Title: LOC102670317 Aldo_ket_red domain-containing protein in Glycine max [I1JRM5]

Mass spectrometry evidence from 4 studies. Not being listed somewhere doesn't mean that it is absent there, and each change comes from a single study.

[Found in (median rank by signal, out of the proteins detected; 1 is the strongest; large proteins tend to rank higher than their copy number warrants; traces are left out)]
• leaf — #990 of 7200 (1 study)
• root — #1300 of 5500 (1 study)
• radicle — #1400 of 3100 (1 study)

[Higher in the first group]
• Tetranychus urticae infestation (21 days) vs not infested, in leaves of soybean plants (Glycine max): 2.3x (n=3)